Pseudomonas putida PP_2491, ThiJ/PfpI family protein

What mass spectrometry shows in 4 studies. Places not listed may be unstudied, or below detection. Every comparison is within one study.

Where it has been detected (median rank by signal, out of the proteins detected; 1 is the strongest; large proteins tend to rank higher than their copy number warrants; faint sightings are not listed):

cultured cells	no. 1300 of 2600 (3 studies, 1200 to 1300)

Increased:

isoprenol vs no isoprenol, in Pseudomonas putida KT2440 strain HGL0496 cultured in M9 glucose medium: 2.5-fold (n=3)
isoprenol vs no isoprenol, in Pseudomonas putida KT2440 strain HGL0500 cultured in M9 glucose medium: 3.3-fold (n=3)
isoprenol vs no isoprenol, in Pseudomonas putida KT2440 strain HGL0640 cultured in M9 glucose medium: 6-fold (n=3)
24 h vs 8 h in deepwell plates, in Pseudomonas putida KT2440 engineered strain 2595: 2.5-fold (n=3)
48 h vs 8 h in tubes, in Pseudomonas putida KT2440 engineered strain 2595: 4.4-fold (n=3)